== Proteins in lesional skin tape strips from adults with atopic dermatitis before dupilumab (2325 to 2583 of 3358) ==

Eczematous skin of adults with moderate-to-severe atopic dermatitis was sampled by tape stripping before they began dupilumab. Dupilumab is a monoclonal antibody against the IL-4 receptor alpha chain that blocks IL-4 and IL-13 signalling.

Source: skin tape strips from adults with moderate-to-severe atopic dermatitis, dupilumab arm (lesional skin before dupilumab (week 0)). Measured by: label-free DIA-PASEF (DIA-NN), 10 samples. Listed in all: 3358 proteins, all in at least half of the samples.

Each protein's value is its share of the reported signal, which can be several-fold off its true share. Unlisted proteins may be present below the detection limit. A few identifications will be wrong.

rank	gene name	protein	amount (ppm)
2325	HP1BP3	Heterochromatin protein 1-binding protein 3	21
2326	USP34	Ubiquitin carboxyl-terminal hydrolase 34	21
2327	ALS2CL	ALS2 C-terminal-like protein	21
2328	UBA5	Ubiquitin-like modifier-activating enzyme 5	21
2329	VPS16	Vacuolar protein sorting-associated protein 16 homolog	21
2330	HOOK3	Protein Hook homolog 3	21
2331	GPR107	Protein GPR107	21
2332	NAA50	N-alpha-acetyltransferase 50	21
2333	ARHGEF5	Rho guanine nucleotide exchange factor 5	21
2334	ATP7A	Copper-transporting ATPase 1	21
2335	FYCO1	FYVE and coiled-coil domain-containing protein 1	21
2336	EPHA2	Ephrin type-A receptor 2	21
2337	FAM98A	Protein FAM98A	21
2338	PTDSS1	Phosphatidylserine synthase 1	21
2339	PTPN11	Tyrosine-protein phosphatase non-receptor type 11	21
2340	DENND4B	DENN domain-containing protein 4B	21
2341	IGHV3-15	Immunoglobulin heavy variable 3-15	21
2342	MTREX	Exosome RNA helicase MTR4	21
2343	PPAT	Amidophosphoribosyltransferase	21
2344	KIAA2013	Uncharacterized protein KIAA2013	21
2345	CHMP1A	Charged multivesicular body protein 1a	21
2346	LANCL2	LanC-like protein 2	21
2347	IL36B	Interleukin-36 beta	21
2348	REPS1	RalBP1-associated Eps domain-containing protein 1	21
2349	ADAR	Double-stranded RNA-specific adenosine deaminase	21
2350	ARHGAP32	Rho GTPase-activating protein 32	21
2351	AKTIP	AKT-interacting protein	21
2352	SMARCA4	SWI/SNF-related matrix-associated actin-dependent regulator of chromatin subfamily A member 4	21
2353	RAB3GAP1	Rab3 GTPase-activating protein catalytic subunit	21
2354	COPS3	COP9 signalosome complex subunit 3	21
2355	RAB8A	Ras-related protein Rab-8A	20
2356	LTN1	E3 ubiquitin-protein ligase listerin	20
2357	SNX3	Sorting nexin-3	20
2358	PIGU	GPI-anchor transamidase component PIGU	20
2359	VPS45	Vacuolar protein sorting-associated protein 45	20
2360	EFR3A	Protein EFR3 homolog A	20
2361	PTPN13	Tyrosine-protein phosphatase non-receptor type 13	20
2362	DLGAP4	Disks large-associated protein 4	20
2363	BLOC1S1	Biogenesis of lysosome-related organelles complex 1 subunit 1	20
2364	ODR4	Protein odr-4 homolog	20
2365	VPS26C	Vacuolar protein sorting-associated protein 26C	20
2366	ARFGEF1	Brefeldin A-inhibited guanine nucleotide-exchange protein 1	20
2367	STEAP4	Metalloreductase STEAP4	20
2368	STXBP6	Syntaxin-binding protein 6	20
2369	PRPF4	U4/U6 small nuclear ribonucleoprotein Prp4	20
2370	IKBKB	Inhibitor of nuclear factor kappa-B kinase subunit beta	20
2371	F12	Coagulation factor XII	20
2372	EXOC1	Exocyst complex component 1	20
2373	IDI1	Isopentenyl-diphosphate Delta-isomerase 1	20
2374	PRKRA	Interferon-inducible double-stranded RNA-dependent protein kinase activator A	20
2375	ETFDH	Electron transfer flavoprotein-ubiquinone oxidoreductase, mitochondrial	20
2376	PFAS	Phosphoribosylformylglycinamidine synthase	20
2377	SNX2	Sorting nexin-2	20
2378	ADH5	Alcohol dehydrogenase class-3	20
2379	CYTH1	Cytohesin-1	20
2380	TOR1A	Torsin-1A	20
2381	TFRC	Transferrin receptor protein 1	20
2382	SPRYD7	SPRY domain-containing protein 7	20
2383	MYH10	Myosin-10	20
2384	IGHV4-61/IGHV4-39/IGHV4-59/…	Immunoglobulin heavy variable 4-61	20
2385	IMMT	MICOS complex subunit MIC60	20
2386	HACD3	Very-long-chain (3R)-3-hydroxyacyl-CoA dehydratase 3	20
2387	KRT36	Keratin, type I cuticular Ha6	20
2388	GMPPA	Mannose-1-phosphate guanylyltransferase regulatory subunit alpha	20
2389	SF3B5	Splicing factor 3B subunit 5	20
2390	CISD1	CDGSH iron-sulfur domain-containing protein 1	20
2391	IPO11	Importin-11	20
2392	RAE1	mRNA export factor RAE1	20
2393	AHSA1	Activator of 90 kDa heat shock protein ATPase homolog 1	20
2394	RANBP9	Ran-binding protein 9	20
2395	CD1C	T-cell surface glycoprotein CD1c	19
2396	CIAO1	Probable cytosolic iron-sulfur protein assembly protein CIAO1	19
2397	HAT1	Histone acetyltransferase type B catalytic subunit	19
2398	SP100	Nuclear autoantigen Sp-100	19
2399	SRP19	Signal recognition particle 19 kDa protein	19
2400	GNAQ	Guanine nucleotide-binding protein G(q) subunit alpha	19
2401	FKBP3	Peptidyl-prolyl cis-trans isomerase FKBP3	19
2402	POLR2B	DNA-directed RNA polymerase II subunit RPB2	19
2403	M6PR	Cation-dependent mannose-6-phosphate receptor	19
2404	ELOC	Elongin-C	19
2405	SERPINB10	Serpin B10	19
2406	NRBP1	Nuclear receptor-binding protein	19
2407	CAMK1D	Calcium/calmodulin-dependent protein kinase type 1D	19
2408	IGHV3-38	Probable non-functional immunoglobulin heavy variable 3-38	19
2409	TKFC	Triokinase/FMN cyclase	19
2410	TRAPPC4	Trafficking protein particle complex subunit 4	19
2411	MRTO4	mRNA turnover protein 4 homolog	19
2412	SHMT2	Serine hydroxymethyltransferase, mitochondrial	19
2413	STK4	Serine/threonine-protein kinase 4	19
2414	FDFT1	Squalene synthase	19
2415	FCHO2	F-BAR domain only protein 2	19
2416	VASP	Vasodilator-stimulated phosphoprotein	19
2417	PRKAG1	5'-AMP-activated protein kinase subunit gamma-1	19
2418	NNT	NAD(P) transhydrogenase, mitochondrial	19
2419	DDAH1	N(G),N(G)-dimethylarginine dimethylaminohydrolase 1	19
2420	DMXL1	DmX-like protein 1	19
2421	SAE1	SUMO-activating enzyme subunit 1	19
2422	RALBP1	RalA-binding protein 1	19
2423	GOLGB1	Golgin subfamily B member 1	19
2424	SH3YL1	SH3 domain-containing YSC84-like protein 1	19
2425	C1orf198	Uncharacterized protein C1orf198	19
2426	RAB27A	Ras-related protein Rab-27A	19
2427	FETUB	Fetuin-B	19
2428	RSU1	Ras suppressor protein 1	19
2429	PIP4K2C	Phosphatidylinositol 5-phosphate 4-kinase type-2 gamma	19
2430	NUP37	Nucleoporin Nup37	19
2431	MICALL1	MICAL-like protein 1	19
2432	ABHD12	Lysophosphatidylserine lipase ABHD12	19
2433	CES2	Cocaine esterase	19
2434	IGKV6D-21	Immunoglobulin kappa variable 6D-21	19
2435	UPP1	Uridine phosphorylase 1	19
2436	VPS51	Vacuolar protein sorting-associated protein 51 homolog	19
2437	RAP1GDS1	Rap1 GTPase-GDP dissociation stimulator 1	19
2438	WDR11	WD repeat-containing protein 11	19
2439	PARP4	Protein mono-ADP-ribosyltransferase PARP4	19
2440	CDH3	Cadherin-3	19
2441	TTC39A	Tetratricopeptide repeat protein 39A	19
2442	APIP	Methylthioribulose-1-phosphate dehydratase	19
2443	PFKM	ATP-dependent 6-phosphofructokinase, muscle type	19
2444	MAPKAPK2	MAP kinase-activated protein kinase 2	19
2445	PTRHD1	Putative peptidyl-tRNA hydrolase PTRHD1	19
2446	SPTLC2	Serine palmitoyltransferase 2	19
2447	NME3	Nucleoside diphosphate kinase 3	19
2448	DOP1B	Protein DOP1B	19
2449	CHD4	Chromodomain-helicase-DNA-binding protein 4	19
2450	PKN2	Serine/threonine-protein kinase N2	19
2451	NUDT4	Diphosphoinositol polyphosphate phosphohydrolase 2	19
2452	SAFB	Scaffold attachment factor B1	19
2453	CD2AP	CD2-associated protein	18
2454	CRIP2	Cysteine-rich protein 2	18
2455	PYCR3	Pyrroline-5-carboxylate reductase 3	18
2456	FCGR3A	Low affinity immunoglobulin gamma Fc region receptor III-A	18
2457	DDX23	Probable ATP-dependent RNA helicase DDX23	18
2458	RPTOR	Regulatory-associated protein of mTOR	18
2459	SPTLC3	Serine palmitoyltransferase 3	18
2460	RAB4B	Ras-related protein Rab-4B	18
2461	MAN2C1	Alpha-mannosidase 2C1	18
2462	ABHD5	1-acylglycerol-3-phosphate O-acyltransferase ABHD5	18
2463	FUBP3	Far upstream element-binding protein 3	18
2464	KDM7A	Lysine-specific demethylase 7A	18
2465	HIBCH	3-hydroxyisobutyryl-CoA hydrolase, mitochondrial	18
2466	DTX3L	E3 ubiquitin-protein ligase DTX3L	18
2467	COG5	Conserved oligomeric Golgi complex subunit 5	18
2468	SFXN3	Sideroflexin-3	18
2469	ARHGEF7	Rho guanine nucleotide exchange factor 7	18
2470	ACSS2	Acetyl-coenzyme A synthetase, cytoplasmic	18
2471	COL18A1	Collagen alpha-1(XVIII) chain	18
2472	UBA3	NEDD8-activating enzyme E1 catalytic subunit	18
2473	VPS26B	Vacuolar protein sorting-associated protein 26B	18
2474	LRRFIP2	Leucine-rich repeat flightless-interacting protein 2	18
2475	HINT1	Adenosine 5'-monophosphoramidase HINT1	18
2476	STUB1	E3 ubiquitin-protein ligase CHIP	18
2477	C1QA	Complement C1q subcomponent subunit A	18
2478	IGLV3-9	Immunoglobulin lambda variable 3-9	18
2479	LUC7L3	Luc7-like protein 3	18
2480	TBC1D2	TBC1 domain family member 2A	18
2481	VCAM1	Vascular cell adhesion protein 1	18
2482	MMP8	Neutrophil collagenase	18
2483	TMEM79	Transmembrane protein 79	18
2484	LRSAM1	E3 ubiquitin-protein ligase LRSAM1	18
2485	HK3	Hexokinase-3	18
2486	RBBP9	Serine hydrolase RBBP9	18
2487	RIPK3	Receptor-interacting serine/threonine-protein kinase 3	18
2488	RPL38	Large ribosomal subunit protein eL38	18
2489	CDIPT	CDP-diacylglycerol--inositol 3-phosphatidyltransferase	18
2490	STAMBP	STAM-binding protein	18
2491	RBM12	RNA-binding protein 12	18
2492	NUP133	Nuclear pore complex protein Nup133	18
2493	MANBA	Beta-mannosidase	18
2494	NHLRC3	NHL repeat-containing protein 3	18
2495	TRIM4	E3 ubiquitin-protein ligase TRIM4	18
2496	NEK7	Serine/threonine-protein kinase Nek7	18
2497	OGA	Protein O-GlcNAcase	18
2498	LRRC57	Leucine-rich repeat-containing protein 57	18
2499	CYP4F3	Cytochrome P450 4F3	18
2500	MON2	Protein MON2 homolog	18
2501	MSMO1	Methylsterol monooxygenase 1	18
2502	EPN2	Epsin-2	18
2503	MBNL1	Muscleblind-like protein 1	18
2504	CYRIB	CYFIP-related Rac1 interactor B	18
2505	CTPS2	CTP synthase 2	18
2506	PIP5K1A	Phosphatidylinositol 4-phosphate 5-kinase type-1 alpha	18
2507	CPPED1	Serine/threonine-protein phosphatase CPPED1	18
2508	PHAF1	Phagosome assembly factor 1	18
2509	PCOLCE	Procollagen C-endopeptidase enhancer 1	18
2510	EMC4	ER membrane protein complex subunit 4	18
2511	MDP1	Magnesium-dependent phosphatase 1	18
2512	OS9	Protein OS-9	18
2513	SCRN1	Secernin-1	18
2514	HSPA13	Heat shock 70 kDa protein 13	18
2515	ATP2C1	Calcium-transporting ATPase type 2C member 1	18
2516	NAA10	N-alpha-acetyltransferase 10	18
2517	CYP2R1	Vitamin D 25-hydroxylase	18
2518	PPP4R3A	Serine/threonine-protein phosphatase 4 regulatory subunit 3A	18
2519	JMJD7	Bifunctional peptidase and (3S)-lysyl hydroxylase JMJD7	18
2520	CPB2	Carboxypeptidase B2	17
2521	SHPK	Sedoheptulokinase	17
2522	LIMS1	LIM and senescent cell antigen-like-containing domain protein 1	17
2523	BAK1	Bcl-2 homologous antagonist/killer	17
2524	RABL6	Rab-like protein 6	17
2525	AGPS	Alkyldihydroxyacetonephosphate synthase, peroxisomal	17
2526	PPIC	Peptidyl-prolyl cis-trans isomerase C	17
2527	PRPF31	U4/U6 small nuclear ribonucleoprotein Prp31	17
2528	MCEE	Methylmalonyl-CoA epimerase, mitochondrial	17
2529	GOLGA4	Golgin subfamily A member 4	17
2530	DUSP3	Dual specificity protein phosphatase 3	17
2531	STOML2	Stomatin-like protein 2, mitochondrial	17
2532	FLOT1	Flotillin-1	17
2533	TBCC	Tubulin-specific chaperone C	17
2534	SUCLG1	Succinate--CoA ligase [ADP/GDP-forming] subunit alpha, mitochondrial	17
2535	ATP12A	Potassium-transporting ATPase alpha chain 2	17
2536	USP47	Ubiquitin carboxyl-terminal hydrolase 47	17
2537	NCF1B/NCF1	Putative neutrophil cytosol factor 1B	17
2538	PSPC1	Paraspeckle component 1	17
2539	MGAT1	Alpha-1,3-mannosyl-glycoprotein 2-beta-N-acetylglucosaminyltransferase	17
2540	CD1A	T-cell surface glycoprotein CD1a	17
2541	PNPLA6	Patatin-like phospholipase domain-containing protein 6	17
2542	PAK4	Serine/threonine-protein kinase PAK 4	17
2543	COPS5	COP9 signalosome complex subunit 5	17
2544	TMEM14C	Transmembrane protein 14C	17
2545	STX5	Syntaxin-5	17
2546	RPL29	Large ribosomal subunit protein eL29	17
2547	LPCAT2	Lysophosphatidylcholine acyltransferase 2	17
2548	TBL1X	F-box-like/WD repeat-containing protein TBL1X	17
2549	TBK1	Serine/threonine-protein kinase TBK1	17
2550	NUDT16L1	Tudor-interacting repair regulator protein	17
2551	ADA	Adenosine deaminase	17
2552	ATP5MK	ATP synthase F(0) complex subunit k, mitochondrial	17
2553	RGP1	RAB6A-GEF complex partner protein 2	17
2554	AP1M1	AP-1 complex subunit mu-1	17
2555	NAA25	N-alpha-acetyltransferase 25, NatB auxiliary subunit	17
2556	TRIP6	Thyroid receptor-interacting protein 6	17
2557	PAPSS1	Bifunctional 3'-phosphoadenosine 5'-phosphosulfate synthase 1	17
2558	NMRAL1	NmrA-like family domain-containing protein 1	17
2559	DIP2A	Disco-interacting protein 2 homolog A	17
2560	SPRYD3	SPRY domain-containing protein 3	17
2561	PLEKHA1	Pleckstrin homology domain-containing family A member 1	17
2562	NUP107	Nuclear pore complex protein Nup107	17
2563	ABHD6	Monoacylglycerol lipase ABHD6	17
2564	BTAF1	TATA-binding protein-associated factor 172	17
2565	SCAMP3	Secretory carrier-associated membrane protein 3	17
2566	OAS2	2'-5'-oligoadenylate synthase 2	17
2567	PTPN3	Tyrosine-protein phosphatase non-receptor type 3	17
2568	RRAS	Ras-related protein R-Ras	17
2569	PCDH1	Protocadherin-1	17
2570	FMOD	Fibromodulin	17
2571	TRAPPC11	Trafficking protein particle complex subunit 11	17
2572	IRF6	Interferon regulatory factor 6	17
2573	PUF60	Poly(U)-binding-splicing factor PUF60	17
2574	NECTIN4	Nectin-4	17
2575	NUDCD2	NudC domain-containing protein 2	17
2576	QDPR	Dihydropteridine reductase	17
2577	GTF3C3	General transcription factor 3C polypeptide 3	17
2578	XRN1	5'-3' exoribonuclease 1	17
2579	NEMF	Ribosome quality control complex subunit NEMF	17
2580	FKBP9	Peptidyl-prolyl cis-trans isomerase FKBP9	17
2581	SPG21	Maspardin	17
2582	UFSP2	Ufm1-specific protease 2	16
2583	TEAD1	Transcriptional enhancer factor TEF-1	16